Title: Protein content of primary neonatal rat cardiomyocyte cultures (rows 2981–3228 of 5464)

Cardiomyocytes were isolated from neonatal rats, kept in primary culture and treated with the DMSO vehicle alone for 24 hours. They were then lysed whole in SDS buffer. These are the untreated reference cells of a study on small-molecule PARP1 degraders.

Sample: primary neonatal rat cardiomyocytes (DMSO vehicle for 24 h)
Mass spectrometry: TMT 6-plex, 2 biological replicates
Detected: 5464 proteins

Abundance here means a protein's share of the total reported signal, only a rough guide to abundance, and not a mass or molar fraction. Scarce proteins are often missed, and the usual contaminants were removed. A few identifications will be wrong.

rank	gene	protein_name	amount (ppm)
2981	Pxdn	F1M335_RAT Protein Pxdn	48
2982	Unc119b	D3ZY58_RAT Protein Unc119b	48
2983	Srpk1	E9PTN4_RAT Protein Srpk1	48
2984	Ctps2	CTP synthase 2	48
2985	Gsta2	Glutathione S-transferase alpha-2	48
2986	Gpnmb	Transmembrane glycoprotein NMB	48
2987	Prxl2a	Peroxiredoxin-like 2A	48
2988	Nmt2	F1M110_RAT Glycylpeptide N-tetradecanoyltransferase	48
2989	Srek1	Splicing regulatory glutamine/lysine-rich protein 1	48
2990	Srgap2	SLIT-ROBO Rho GTPase-activating protein 2	48
2991	Ppp1r2-ps1	D4A5B2_RAT Uncharacterized protein	48
2992	Tmem120a	Transmembrane protein 120A	48
2993	Nfkb1	Nuclear factor NF-kappa-B p105 subunit	48
2994	Ublcp1	Ubiquitin-like domain-containing CTD phosphatase 1	48
2995	Brox	BRO1 domain-containing protein BROX	48
2996	Pdcd10	Programmed cell death protein 10	48
2997	Camlg	Guided entry of tail-anchored proteins factor CAMLG	48
2998	Pla2g4a	Cytosolic phospholipase A2	48
2999	Ndufb7	D3ZLT1_RAT NADH dehydrogenase (Ubiquinone) 1 beta subcomplex, 7 (Predicted)	48
3000	Nsun4	D4A099_RAT NOL1/NOP2/Sun domain family, member 4 (Predicted)	48
3001	Ndufa8	NADH dehydrogenase [ubiquinone] 1 alpha subcomplex subunit 8	48
3002	Fth1	Ferritin heavy chain	48
3003	Lsm7	D4A2D8_RAT LSM7 homolog, U6 small nuclear RNA associated (S. cerevisiae) (Predicted), isoform CRA_d	48
3004	Irf2bp2	M0R9Z5_RAT Protein Irf2bp2	47
3005	Leprel2	B5DFB0_RAT Leprecan-like 2 (Predicted), isoform CRA_b	47
3006	Phf23	PHD finger protein 23	47
3007	Mark3	MAP/microtubule affinity-regulating kinase 3	47
3008	Nt5c3b	7-methylguanosine phosphate-specific 5'-nucleotidase	47
3009	Optn	Optineurin	47
3010	Slc1a3	Excitatory amino acid transporter 1	47
3011	Chmp1a	D4AE79_RAT Protein Chmp1a	47
3012	Srrm1	B2RYB3_RAT Protein Srrm1	47
3013	Ik	Protein Red	47
3014	Tfap2c	Q4V8P9_RAT Protein Tfap2c	47
3015	Stbd1	Starch-binding domain-containing protein 1	47
3016	Dnajc15	D3ZCM4_RAT DnaJ (Hsp40) homolog, subfamily C, member 15 (Predicted), isoform CRA_a	47
3017	Wdr26	WD repeat-containing protein 26	47
3018	Ube2r2	B2RZ96_RAT LOC689226 protein	47
3019	Emb	Embigin	47
3020	Zc3h14	Zinc finger CCCH domain-containing protein 14	47
3021	Rab9a	Ras-related protein Rab-9A	47
3022	Sqstm1	Sequestosome-1	47
3023	Hspa13	Heat shock 70 kDa protein 13	47
3024	Nrp1	Neuropilin-1	47
3025	Lbr	Delta(14)-sterol reductase LBR	47
3026	LOC100294508	F1M4J1_RAT Protein LOC100294508	47
3027	Mt2	Metallothionein-2	47
3028	Antxr2	F1LT78_RAT Protein Antxr2	47
3029	Rab3a	Ras-related protein Rab-3A	47
3030	Focad	F1LU27_RAT Protein Focad	47
3031	Csnk1g1	Casein kinase I isoform gamma-1	47
3032	Avil	Advillin	47
3033	LOC100910056	M0R8V0_RAT Protein LOC100910056	47
3034	Ndufaf5	Arginine-hydroxylase NDUFAF5, mitochondrial	46
3035	Dctn3	D4A1B8_RAT Protein Dctn3	46
3036	Abhd4	D3ZAW4_RAT Abhydrolase domain containing 4 (Predicted)	46
3037	Ddi2	Q4V8J5_RAT DNA-damage inducible protein 2	46
3038	Wipi1	B2RYM2_RAT Protein Wipi1	46
3039	Nup88	Nuclear pore complex protein Nup88	46
3040	Asap2	F1M6F6_RAT Protein Asap2	46
3041	Tmod2	Tropomodulin-2	46
3042	Prkag2	Q6V7V4_RAT AMP-activated protein kinase gamma 2 non-catalytic subunit	46
3043	Acbd5	Acyl-CoA-binding domain-containing protein 5	46
3044	Vnn1	Q4KLZ0_RAT Protein Vnn1	46
3045	Echdc1	Ethylmalonyl-CoA decarboxylase	46
3046	Slc25a22	Mitochondrial glutamate carrier 1	46
3047	Lactb2	Endoribonuclease LACTB2	46
3048	Mpc2	Mitochondrial pyruvate carrier 2	46
3049	Pyroxd2	Pyridine nucleotide-disulfide oxidoreductase domain-containing protein 2	46
3050	Wars2	F1M8H2_RAT Protein Wars2	46
3051	Nup58	Nucleoporin p58/p45	46
3052	Tapt1	D4A533_RAT Protein Tapt1	46
3053	Ncs1	Neuronal calcium sensor 1	46
3054	Stx18	Syntaxin-18	45
3055	Ubqln1	Ubiquilin-1	45
3056	Maged1	Melanoma-associated antigen D1	45
3057	Ppp1r10	Serine/threonine-protein phosphatase 1 regulatory subunit 10	45
3058	Ythdc2	D3ZIV8_RAT Protein Ythdc2	45
3059	Nherf1	Na(+)/H(+) exchange regulatory cofactor NHE-RF1	45
3060	Otud7b	D3ZH40_RAT Protein Otud7b	45
3061	Rrp1b	D3ZY39_RAT Protein Rrp1b	45
3062	Qrsl1	Glutamyl-tRNA(Gln) amidotransferase subunit A, mitochondrial	45
3063	Dars2	Aspartate--tRNA ligase, mitochondrial	45
3064	Mtss1	D3ZYM5_RAT Metastasis suppressor 1 (Predicted), isoform CRA_a	45
3065	Ablim2	Actin-binding LIM protein 2	45
3066	Dpp8	D3ZHQ1_RAT Dipeptidylpeptidase 8 (Predicted), isoform CRA_b	45
3067	Ctdp1	D3ZMS2_RAT CTD (Carboxy-terminal domain, RNA polymerase II, polypeptide A) phosphatase, subunit 1 (Predicted), isoform CRA_a	45
3068	Mt-cyb	Cytochrome b	45
3069	Gstk1	Glutathione S-transferase kappa 1	45
3070	Ythdf1	Q4V8J6_RAT Protein Ythdf1	45
3071	Tmem65	F1LQZ0_RAT Protein Tmem65	45
3072	Alg5	Q4QQS6_RAT Asparagine-linked glycosylation 5 homolog (Yeast, dolichyl-phosphate beta-glucosyltransferase), isoform CRA_a	45
3073	Map3k3	B5DF98_RAT Map3k3 protein	45
3074	Lamtor3	Ragulator complex protein LAMTOR3	45
3075	Rfc2	Replication factor C subunit 2	45
3076	Pdzd2	PDZ domain-containing protein 2	45
3077	As3mt	Arsenite methyltransferase	45
3078	Exoc6b	F1LZ53_RAT Protein Exoc6b	45
3079	Vrk1	Q6AYA2_RAT Protein Vrk1	45
3080	Mmgt1	ER membrane protein complex subunit 5	45
3081	Rbpms2	RNA binding protein, mRNA processing factor 2	45
3082	Ddx18	Q5XHY0_RAT DEAD (Asp-Glu-Ala-Asp) box polypeptide 18	45
3083	Carm1	Histone-arginine methyltransferase CARM1	45
3084	Nipbl	D3ZID4_RAT Protein Nipbl	45
3085	Usp24	F1LSM0_RAT Ubiquitin carboxyl-terminal hydrolase	44
3086	Pnkd	F1M1E4_RAT Protein Pnkd	44
3087	Ube2d1	Ubiquitin-conjugating enzyme E2 D1	44
3088	Stk25	Q6V9V9_RAT Protein Stk25	44
3089	Pef1	Peflin	44
3090	Itpr3	Inositol 1,4,5-trisphosphate-gated calcium channel ITPR3	44
3091	Atp9a	M0R6E0_RAT Protein Atp9a	44
3092	Dynll2	Dynein light chain 2, cytoplasmic	44
3093	Bst2	Bone marrow stromal antigen 2	44
3094	Sppl2a	D3ZNG3_RAT Protein Sppl2a	44
3095	Aspscr1	F1LR71_RAT Protein Aspscr1	44
3096	Prkacb	cAMP-dependent protein kinase catalytic subunit beta	44
3097	Slc12a2	E9PTX9_RAT Protein Slc12a2	44
3098	Krt7	G3V712_RAT Keratin complex 2, basic, gene 7, isoform CRA_a	44
3099	Cmpk2	D3ZC63_RAT Protein Cmpk2	44
3100	S100a10	Protein S100-A10	44
3101	Dynlt5	##D3Z8A1_RAT ##Protein Tctex1d1	44
3102	Usp28	Ubiquitin carboxyl-terminal hydrolase 28	44
3103	Sumo1	Small ubiquitin-related modifier 1	44
3104	Kdm3b	M0RDF1_RAT Protein Kdm3b	44
3105	Seh1l	D4A3X0_RAT Protein Seh1l	44
3106	Farp1	FERM, ARHGEF and pleckstrin domain-containing protein 1	44
3107	Nck1	G3V7X3_RAT Protein Nck1	44
3108	Unc5b	F1LNE2_RAT Netrin receptor UNC5B	44
3109	Trip4	B5DEP5_RAT Protein Trip4	44
3110	Mbd3	F7EY92_RAT Methyl-CpG binding domain protein 3 (Predicted), isoform CRA_a	44
3111	Aida	B1WBV1_RAT LOC682999 protein	44
3112	Rabl6	D3ZKQ4_RAT Protein Rabl6	44
3113	Fkbp11	G3V7V5_RAT Peptidyl-prolyl cis-trans isomerase	43
3114	Lrguk	D4A3R3_RAT Protein Lrguk	43
3115	Clns1a	Methylosome subunit pICln	43
3116	Mpc1	Mitochondrial pyruvate carrier 1	43
3117	Alkbh3	Alpha-ketoglutarate-dependent dioxygenase alkB homolog 3	43
3118	Ppp4r1	Serine/threonine-protein phosphatase 4 regulatory subunit 1	43
3119	Dnajc5	DnaJ homolog subfamily C member 5	43
3120	Aif1l	D3ZRD9_RAT Protein Aif1l	43
3121	Asmtl	D4AA35_RAT Protein Asmtl	43
3122	Pld3	5'-3' exonuclease PLD3	43
3123	Exoc3	Exocyst complex component 3	43
3124	Fut8	Alpha-(1,6)-fucosyltransferase	43
3125	Mtif2	F7FDM3_RAT Protein Mtif2	43
3126	Cog4	D3ZZM3_RAT Component of oligomeric golgi complex 4 (Predicted)	43
3127	Spr	Sepiapterin reductase	43
3128	Ufc1	Ubiquitin-fold modifier-conjugating enzyme 1	43
3129	Tbcc	B2GUZ7_RAT Protein Tbcc	43
3130	Lcn2	Neutrophil gelatinase-associated lipocalin	43
3131	Epm2aip1	F1M471_RAT Protein Epm2aip1	43
3132	Zc3h18	Zinc finger CCCH domain-containing protein 18	43
3133	Vamp3	Vesicle-associated membrane protein 3	43
3134	Polr1c	Q5RJK9_RAT Polymerase (RNA) I polypeptide C	43
3135	Pkp4	F1M2K6_RAT Protein Pkp4	43
3136	Ncoa5	D3ZEI6_RAT Nuclear receptor coactivator 5 (Predicted)	43
3137	Homer1	Homer protein homolog 1	43
3138	Ciao1	Probable cytosolic iron-sulfur protein assembly protein CIAO1	43
3139	Reps2	F1M0T5_RAT Protein Reps2	43
3140	Map1lc3b	Microtubule-associated protein 1 light chain 3 beta	43
3141	Nppb	Natriuretic peptides B	43
3142	Wibg	D3ZGY1_RAT Protein Wibg	43
3143	Aldh1a2	Retinal dehydrogenase 2	43
3144	Casp7	F7F246_RAT Protein Casp7	43
3145	Stk4	D4A648_RAT Protein Stk4	42
3146	Rbfox2	RNA binding protein fox-1 homolog 2	42
3147	Copz2	D4ADP9_RAT Coatomer protein complex, subunit zeta 2 (Predicted), isoform CRA_a	42
3148	Psma7	F1LSQ6_RAT Proteasome subunit alpha type	42
3149	Mrpl27	D3ZTW8_RAT Mitochondrial ribosomal protein L27 (Predicted), isoform CRA_a	42
3150	Lias	Lipoyl synthase, mitochondrial	42
3151	Rbm22	Pre-mRNA-splicing factor RBM22	42
3152	Xdh	Xanthine dehydrogenase/oxidase	42
3153	Gpt2	alanine transaminase	42
3154	Vbp1	M0R919_RAT Protein Vbp1	42
3155	Fam20b	D3ZUZ4_RAT Protein Fam20b	42
3156	Dnmt3a	DNA (cytosine-5)-methyltransferase 3A	42
3157	Xrcc4	Q5XI44_RAT Protein Xrcc4	42
3158	LOC688963	F1LPG5_RAT Protein LOC688963	42
3159	Tns3	F1LN91_RAT Protein Tns3	42
3160	Synj2bp	Synaptojanin-2-binding protein	42
3161	Trim3	G3V8D6_RAT Tripartite motif protein 3, isoform CRA_a	42
3162	Fxn	Frataxin, mitochondrial	42
3163	Synrg	Synergin gamma	42
3164	Eif1	B0K008_RAT Eukaryotic translation initiation factor 1	42
3165	Wdr11	D3Z9L5_RAT Protein Wdr11	42
3166	Tesc	D3ZTN1_RAT Protein Tesc	42
3167	Lancl2	Q68FQ9_RAT LanC lantibiotic synthetase component C-like 2 (Bacterial)	42
3168	Msh2	B1WBQ7_RAT DNA mismatch repair protein Msh2	42
3169	Pigs	GPI-anchor transamidase component PIGS	42
3170	L3hypdh	D3ZV91_RAT Protein L3hypdh	42
3171	RGD1559864	D3ZB78_RAT Protein RGD1559864	42
3172	Atl2	F1LQ09_RAT Protein Atl2	42
3173	Clcc1	Chloride channel CLIC-like protein 1	42
3174	Naxd	ATP-dependent (S)-NAD(P)H-hydrate dehydratase	42
3175	Atg3	Ubiquitin-like-conjugating enzyme ATG3	42
3176	Habp4	Intracellular hyaluronan-binding protein 4	42
3177	RGD1564887	D3ZZE3_RAT Protein RGD1564887	42
3178	Emc10	ER membrane protein complex subunit 10	41
3179	Prmt3	Protein arginine N-methyltransferase 3	41
3180	Dctn5	G3V8C0_RAT Protein Dctn5	41
3181	Tbl3	Transducin beta-like protein 3	41
3182	Crybg3	F1M8T4_RAT Protein Crybg3	41
3183	Spg21	Maspardin	41
3184	Zfpl1	M0RCA3_RAT Protein Zfpl1	41
3185	Bcas2	B5DFM8_RAT Breast carcinoma amplified sequence 2	41
3186	Cpeb4	D3ZKL3_RAT Cytoplasmic polyadenylation element binding protein 4 (Predicted)	41
3187	Smarce1	SWI/SNF-related matrix-associated actin-dependent regulator of chromatin subfamily E member 1	41
3188	Zw10	Centromere/kinetochore protein zw10 homolog	41
3189	Ndufaf3	NADH dehydrogenase [ubiquinone] 1 alpha subcomplex assembly factor 3	41
3190	Setd7	D4ADE5_RAT Protein Setd7	41
3191	Atp9b	Probable phospholipid-transporting ATPase IIB	41
3192	Stau2	Double-stranded RNA-binding protein Staufen homolog 2	41
3193	Pcp4l1	B1WC83_RAT Pcp4l1 protein	41
3194	RGD1311021	D4A1B2_RAT Protein RGD1311021	41
3195	Lmbrd2	D3ZUP8_RAT Protein Lmbrd2	41
3196	Llgl1	Lethal(2) giant larvae protein homolog 1	41
3197	Cryzl1	Q5XI39_RAT Crystallin, zeta (Quinone reductase)-like 1	41
3198	Aqr	A3KNA0_RAT Aqr protein	41
3199	Tdrd3	Tudor domain-containing protein 3	41
3200	Ptk2b	Protein-tyrosine kinase 2-beta	41
3201	Fahd1	Oxaloacetate tautomerase FAHD1, mitochondrial	41
3202	Gtpbp1	GTP-binding protein 1	41
3203	Plcg2	1-phosphatidylinositol 4,5-bisphosphate phosphodiesterase gamma-2	41
3204	Epn3	Epsin-3	41
3205	Cers5	D4AA91_RAT Longevity assurance homolog 5 (S. cerevisiae) (Predicted), isoform CRA_a	41
3206	Plekhm2	D4A932_RAT Protein Plekhm2	41
3207	Cisd2	D4AAE9_RAT Protein Cisd2	41
3208	Cgnl1	D4A3V5_RAT Protein Cgnl1	41
3209	Cnpy3	G3V828_RAT Protein Cnpy3	41
3210	RGD1565002	D4A0T8_RAT Protein Dhrs7	41
3211	Chmp7	D4A7H9_RAT CHMP family, member 7 (Predicted), isoform CRA_a	41
3212	Dync1i1	Cytoplasmic dynein 1 intermediate chain 1	41
3213	Dnajc2	DnaJ homolog subfamily C member 2	41
3214	Adam17	Disintegrin and metalloproteinase domain-containing protein 17	41
3215	Dcbld2	Discoidin, CUB and LCCL domain-containing protein 2	40
3216	Rrp12	M0R3M8_RAT Protein Rrp12	40
3217	RGD1563325	B2RZ08_RAT Protein RGD1563325	40
3218	F11r	Junctional adhesion molecule A	40
3219	Rpl38	Large ribosomal subunit protein eL38	40
3220	Rabep2	Q5EBC7_RAT Rab GTPase-binding effector protein 2	40
3221	Atp6v1f	V-type proton ATPase subunit F	40
3222	D3ZZM1	D3ZZM1_RAT Uncharacterized protein	40
3223	Brcc3	Lys-63-specific deubiquitinase BRCC36	40
3224	Rufy3	Protein RUFY3	40
3225	Wdr7	WD repeat-containing protein 7	40
3226	Pbrm1	D3Z833_RAT Protein Pbrm1	40
3227	Idi1	Isopentenyl-diphosphate Delta-isomerase 1	40
3228	LOC362901	F7ESJ7_RAT Protein LOC362901	40